OS9 (Protein OS-9), Bos taurus

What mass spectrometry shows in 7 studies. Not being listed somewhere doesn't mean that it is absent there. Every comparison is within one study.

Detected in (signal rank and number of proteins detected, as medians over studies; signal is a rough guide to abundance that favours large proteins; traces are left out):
  cottage cheese (microbial community with Bos taurus) [#120 of 700 (1 study)]
  milk (Bos mutus with Bos taurus) [#110 of 410 (1 study)]
  milk [#130 of 410 (2 studies, 110 to 160)]
  yogurt (microbial community with Bos taurus) [#170 of 580 (1 study)]
  kefir (microbial community with Bos taurus) [#160 of 390 (1 study)]
  sour cream (microbial community with Bos taurus) [#180 of 400 (1 study)]
  testis [#940 of 4400 (1 study)]
  cumulus cells [#1200 of 2100 (1 study)]
  4-6 cell embryo [#1100 of 1600 (1 study)]
  myoblasts [#2200 of 4800 (1 study)]
  anterior pituitary [#2100 of 3800 (1 study)]